**ATG13 Autophagy-related protein 13 in Homo sapiens**

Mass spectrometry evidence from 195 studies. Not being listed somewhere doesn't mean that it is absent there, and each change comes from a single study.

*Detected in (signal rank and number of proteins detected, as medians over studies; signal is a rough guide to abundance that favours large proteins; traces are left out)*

  iPSC-derived dopaminergic neurons; #58 of 8800 (1 study)
  SK-MEL-2 cells; #140 of 6600 (1 study)
  LPS141 cells; #200 of 6600 (1 study)
  cardiac organoids; #820 of 3900 (1 study)
  melanoma cells; #2500 of 7400 (1 study)
  valve interstitial cells; #2900 of 7600 (1 study)
  T-REx-293 cells; #2900 of 7100 (2 studies, 1600 to 4200)
  1BR3-hTERT cells; #3200 of 7400 (1 study)
  MEL202 R625G-DEG cells; #3400 of 7900 (1 study)
  SCaBER cells; #2800 of 5400 (1 study)
  AML cells; #3200 of 6600 (1 study)
  trophectoderm-like cells; #3700 of 8600 (1 study)
  HCCLM3 cells; #3100 of 5800 (1 study)
  T47D cells; #3300 of 6400 (2 studies, 1800 to 4700)
  cancer cell lines; #3300 of 6600 (1 study)
  NCI-H292 cells; #3200 of 6000 (1 study)
  lymphoma cell lines; #4000 of 9100 (1 study)
  iPSC-derived cardiomyocytes; #4400 of 11000 (1 study)
  THP-1 cells; #3400 of 6400 (3 studies, 1600 to 4800)
  TIG-3 cells; #3500 of 6700 (1 study)
  cardiac endothelial cells; #4000 of 8400 (1 study)
  MelJuSo cells; #3600 of 6700 (1 study)
  lung endothelial cells; #4100 of 8500 (1 study)
  cancer-associated fibroblasts; #3500 of 6400 (1 study)
  prostate cancer cells; #4400 of 9600 (1 study)
  D283 Med cells; #4400 of 9600 (1 study)
  kidney endothelial cells; #4200 of 8500 (1 study)
  Jurkat cells; #4000 of 7600 (6 studies, 3500 to 4600)
  HEK293T cells; #4100 of 7800 (10 studies, middle half 3600 to 4900)
  SW620 cells; #3900 of 7200 (2 studies, 3500 to 4300)
  iPSC-derived neurons; #4200 of 8200 (2 studies)
  MV4-11 cells; #3900 of 7000 (4 studies, 2300 to 4700)
  aortic endothelial cells; #4400 of 8600 (1 study)
  liver endothelial cells; #4400 of 8400 (1 study)
  SW1463 cells; #4400 of 8600 (1 study)
  H1299 cells; #4200 of 7500 (2 studies, 3600 to 4800)
  HT-1080 cells; #4400 of 8500 (2 studies, 4100 to 4800)
  MIA PaCa-2 cells; #4000 of 6800 (3 studies, 3500 to 4300)
  blood outgrowth endothelial cells; #4400 of 8300 (1 study)
  HEL cells; #3600 of 5500 (1 study)
  brain endothelial cells; #4500 of 8500 (1 study)
  SW480 cells; #4500 of 8500 (3 studies, 4400 to 6200)
  A375 cells; #4400 of 8000 (4 studies, 4000 to 5500)
  COR-L24 cells; #4500 of 8500 (1 study)
  urothelial cells; #4300 of 7500 (1 study)
  organotypic epidermis; #4100 of 6700 (1 study)
  urothelial cells (Homo sapiens with BK polyomavirus); #4300 of 7500 (1 study)
  SNU-423 cells; #4100 of 6600 (1 study)
  microglia; #4300 of 7200 (1 study)
  bone marrow plasma cells; #3900 of 5900 (1 study)
  foreskin fibroblasts; #4800 of 9000 (1 study)
  iPSC-derived macrophages; #4800 of 9100 (1 study)
  K562 cells; #4400 of 7700 (9 studies, middle half 3400 to 4700)
  HMC3 cells; #4600 of 8200 (1 study)
  embryonic stem cells; #4900 of 9000 (3 studies, 4600 to 6400)
  prefrontal cortex; #4700 of 8500 (1 study)
  proximal tubular epithelial cells; #4100 of 6400 (1 study)
  HL-60 cells; #4000 of 5900 (1 study)
  Hep3B2.1-7 cells; #4200 of 6600 (1 study)
  A673 cells; #4200 of 6300 (1 study)
  fibroblasts; #4600 of 7600 (1 study)
  ML-2 cells; #4000 of 5800 (1 study)
  T-ALL cells; #4500 of 7500 (1 study)
  OCI-Ly1 cells; #4700 of 7900 (1 study)
  HEK293 cells; #4500 of 7300 (16 studies, middle half 3500 to 5300)
  SK-N-BE(2) cells; #4100 of 6000 (1 study)
  PC-3 cells; #4800 of 8300 (2 studies, 4400 to 5200)
  OVCAR-8 cells; #4100 of 6000 (1 study)
  LM2 cells; #4600 of 7400 (1 study)
  H460 cells; #4300 of 6500 (1 study)
  HUVEC; #5000 of 8900 (2 studies, 4300 to 5700)
  PANC-1 cells; #4800 of 8200 (2 studies, 4400 to 5300)
  IMR-90 cells; #4700 of 7500 (1 study)
  BT-549 cells; #4600 of 7000 (1 study)
  EBC-1 cells; #4600 of 7100 (1 study)
  NCI-H660 cells; #5300 of 9500 (1 study)
  PSN1 cells; #5200 of 8900 (1 study)
  HT-29 cells; #5400 of 9400 (2 studies, 4900 to 5900)
  A-498 cells; #4800 of 7400 (1 study)
  HAP1 cells; #5200 of 8600 (3 studies, 1400 to 6000)
  K029A cells; #4600 of 6600 (1 study)
  renal proximal tubular epithelial cells (Homo sapiens with BK polyomavirus); #4900 of 7500 (1 study)
  QBI-293 cells; #4700 of 7000 (1 study)
  U2OS cells; #5000 of 7800 (6 studies, 4400 to 5800)
  A549 cells; #5100 of 8000 (7 studies, 3300 to 6100)
  glioma stem cells; #5300 of 8500 (2 studies, 4600 to 6000)
  Huh7 cells; #5700 of 9800 (3 studies, 5400 to 6400)
  HepG2 cells; #5200 of 8200 (4 studies, 5000 to 6000)
  RKO cells; #4900 of 7100 (2 studies, 4700 to 5000)
  cholangiocytes; #5000 of 7500 (1 study)
  iPSC-derived neuronal cells; #5100 of 7600 (1 study)
  renal proximal tubular epithelial cells; #5000 of 7500 (1 study)
  induced neurons; #5200 of 8000 (2 studies, 3900 to 6500)
  induced pluripotent stem cells; #5100 of 7800 (7 studies, 3600 to 5800)
  H441 cells; #5100 of 7600 (1 study)
  HCT116 cells; #5500 of 8800 (4 studies, 1100 to 6600)
  leukemic stem/progenitor cells; #5200 of 7800 (1 study)
  DLD-1 cells; #5700 of 9300 (2 studies, 5600 to 5700)
  LP-1 cells; #5300 of 8100 (1 study)
  Ewing sarcoma cells; #5100 of 7300 (1 study)
  MCF-7 cells; #5300 of 7900 (4 studies, 4700 to 5600)
  NALM-6 cells; #5400 of 8100 (1 study)
  embryoid bodies; #5800 of 9500 (1 study)
  SH-SY5Y cells; #5800 of 9400 (5 studies, 3200 to 6500)
  HFFF-TERT fibroblasts (Homo sapiens with Human betaherpesvirus 5); #5300 of 7800 (1 study)
  MDA-MB-231 cells; #5300 of 7700 (5 studies, 3900 to 5900)
  Flp-In 293 cells; #5300 of 7700 (1 study)
  1321N1 cells; #6400 of 11000 (1 study)
  OPM-2 cells; #5500 of 8100 (1 study)
  LNCaP cells; #5800 of 8800 (1 study)
  LS180 cells; #6500 of 11000 (1 study)
  ARPE-19 cells; #5800 of 8300 (1 study)
  HEK293 Flp-In cells; #5900 of 8400 (1 study)
  SK-MEL-28 cells; #6800 of 11000 (1 study)
  MDA-MB-468 cells; #7000 of 11000 (1 study)
  colorectal tumor; #6900 of 10000 (1 study)

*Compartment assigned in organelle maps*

  cytosol; U2OS cells, HEK293 cells, SGBS adipocytes, SGBS preadipocytes
  cytosol, including cytoskeleton; HCC827 cells, NCI-H322 cells

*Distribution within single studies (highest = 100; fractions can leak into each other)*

  pleura cancer cell lines 100, thyroid cancer cells 51, haematopoietic and lymphoid cancer cell lines 50, kidney cancer cell lines 49, down to endometrium cancer cell lines 35
  COR-L24 cells 100, SU.86.86 cells 31, KYSE-270 cells 29, TT cells 18
  Jurkat cells 100, HEK293T cells 69, SK-N-AS cells 56, CAL-33 cells 44

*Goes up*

  cultured human cells (FamC set); Torin plus ATR inhibitor vs Torin alone: 1.3-fold (n=4)
  human LNCaP cells grown in charcoal-stripped serum medium; 10 nM R1881 vs ethanol vehicle: 1.5-fold (n=3)
  human MDA-MB-231 breast cancer cells; palbociclib (7 days) vs DMSO, in serum-containing medium: 1.5-fold (n=2)
  human MDA-MB-231 breast cancer cells; palbociclib (7 days) vs DMSO, serum-free medium for the last 24 h: 1.3-fold (n=3)
  human pancreatic ductal adenocarcinoma cells; JWJ-01-306 (5 days) vs DMSO: 1.9-fold (n=3)
  human RD-ES Ewing sarcoma cells with doxycycline-inducible EWSR1-FLI1 shRNA; doxycycline-induced EWSR1-FLI1 knockdown vs untreated: 1.6-fold (n=3)
  human VCaP prostate cancer cells after 2 days in hormone-deprived medium; 1 nM R1881 for 28 h vs DMSO: 2.5-fold (n=3)

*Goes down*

  human A375 melanoma cells; CR-1-31-B (10 nM, 36 h) vs DMSO: 1.7-fold (n=4)
  induced hepatocytes differentiated from human iPSCs in culture vs human induced pluripotent stem cells; induced hepatocytes vs iPSCs, both control: 1.9-fold (n=5)
  human iPSC-derived (KOLF2.1J) neurons differentiated for 21 days; HSV-1 (MOI 1, 5 days) vs mock infection: 1.5-fold (n=3)
  human MCF7 breast cancer cells; tamoxifen-resistant (TAMR) vs parental, both serum-starved and unstimulated: 1.9-fold (n=3)
  human OV81.2 ovarian cancer cells; wheldone (1 µM, 24 h) vs DMSO: 1.6-fold (n=3)
  human ReNcell neural stem cells differentiated into neurons; day 18 vs day 0 of neuronal induction, 3D culture: 1.5-fold (n=2)
  PMA-differentiated human THP-1 macrophages; MVA infection (12 h) vs mock-infected (12 h): 1.4-fold (n=2)
  PMA-differentiated human THP-1 macrophages vs human THP-1 cells; PMA-differentiated M0 macrophages vs undifferentiated THP-1 monocytes: 1.8-fold (n=3)

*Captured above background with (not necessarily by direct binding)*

  anti-FLAG pull-downs from human AC16 cardiomyocytes; FLAG-PLIN5 pull-down vs FLAG-β-Gal pull-down: 3.7-fold (n=3)
  anti-FLAG pull-downs from human AC16 cardiomyocytes; FLAG-PLIN5(Δ461-463) pull-down vs FLAG-β-Gal pull-down: 3.6-fold (n=3)
  anti-HA affinity purifications from human cells stably expressing HA-tagged constructs; N-terminally tagged ULK1 pull-down vs HA-miniTURBO-GFP: 12-fold (n=3)
  anti-HA affinity purifications from human cells stably expressing HA-tagged constructs; C-terminally tagged ULK1 pull-down vs HA-miniTURBO-GFP: 22-fold (n=3)
  anti-HA affinity purifications from human cells stably expressing HA-tagged constructs; N-terminally tagged ATG13 pull-down vs HA-miniTURBO-GFP: 18-fold (n=3)
  anti-HA affinity purifications from human cells stably expressing HA-tagged constructs; C-terminally tagged ATG13 pull-down vs HA-miniTURBO-GFP: 10-fold (n=3); this study has 6 more such comparisons
  GFP-Trap pull-downs from doxycycline-induced human Flp-In T-REx 293 cells; GFP-FIP200 pull-down vs GFP alone, complete medium: 720-fold (n=3)
  GFP-Trap pull-downs from doxycycline-induced human Flp-In T-REx 293 cells; GFP-FIP200 pull-down vs GFP alone, EBSS starvation for 2 h: 1200-fold (n=3)
  anti-HA pull-downs from human HEK293 cells; P44L HA-N-MYC pull-down vs control pull-down: quantified only in P44L N-MYC (n=2)
  APEX2 proximity-labelling streptavidin pull-downs from human HEK293 Flp-In T-REx cells; APEX2-ULK1 vs APEX2 alone, both with non-targeting siRNA: 9.3-fold (n=3)
  APEX2 proximity-labelling streptavidin pull-downs from human HEK293 Flp-In T-REx cells; APEX2-ULK1 vs APEX2 alone, both with FIP200 siRNA: 6.9-fold (n=3)
  anti-FLAG pull-downs of mitochondria from human HEK293 Flp-In T-REx cells; FLAG-TOM20 pull-down vs control pull-down: 2.1-fold (n=4)
  anti-HA pull-downs from human HEK293T cells; HA-GABARAP-L2 S87/88A pull-down vs HA-only control: quantified only in S87/88A (n=3)
  anti-FLAG pull-downs from human HEK293T cells; FLAG-GABARAPL1 pull-down vs control: quantified only in GABARAPL1 WT (n=2)
  streptavidin pull-downs of APEX2-biotinylated proteins from human HEK293T cells; lysosomal APEX2 (LAMP1) vs cytosolic APEX2 (NES): 3.7-fold (n=3)
  APEX2 proximity-labelling streptavidin pull-downs from human U2OS Flp-In T-REx cells expressing mitochondria-anchored FRB-FIS1; APEX2-ULK1 wild type vs APEX2 alone, both tethered to mitochondria: 11-fold (n=3)
  APEX2 proximity-labelling streptavidin pull-downs from human U2OS Flp-In T-REx cells expressing mitochondria-anchored FRB-FIS1; APEX2-ULK1-K46I vs APEX2 alone, both tethered to mitochondria: 34-fold (n=3)

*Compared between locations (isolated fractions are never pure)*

  Homo sapiens A549 cells; late vs early endosomes, infected without amphotericin B: 2-fold higher (n=3)
  Homo sapiens CD4+ T cells; nucleus vs cytosol, resting cells: 3.6-fold lower (n=3)
  Homo sapiens CD4+ T cells; membrane/organelle fraction vs cytosol, resting cells: 1.9-fold lower (n=3)
  human neural stem cells; nucleus vs whole cell input: 1.8-fold lower (n=4)
  human neural stem cells; nucleus vs cytosol: 1.8-fold lower (n=4)

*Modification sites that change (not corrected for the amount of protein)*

  S355 phosphorylation (O75143): human HaCaT cells; 10% serum (10 min) vs untreated: 13-fold lower (n=4)
  S355 phosphorylation (O75143): human OVCAR5 ovarian cancer cells; cisplatin for 24 h vs untreated, V5-CT45 cells: quantified only in CT45 cisplatin 24h (n=4)
  S355 phosphorylation (O75143): differentiated human SGBS adipocytes at day 12; 2 µM rosiglitazone vs solvent control: 2.4-fold higher (n=4)
  S361 phosphorylation (O75143): human Jurkat T cells; activation for 6 h vs unstimulated: 2.5-fold lower (n=3)
  S361 phosphorylation (O75143): human RPE1 epithelial cells; DYRK1B-SFB overexpression (doxycycline, 36 h) vs DYRK1B control line: 1.7-fold lower (n=2)
  S361 phosphorylation (O75143): human U251 glioblastoma cells; 10 µM L41 (72 h) vs untreated: 3.2-fold lower (n=4)
  S361 phosphorylation (O75143): human U251 glioblastoma cells; 10 µM ALGERNON (72 h) vs untreated: 3.4-fold lower (n=4)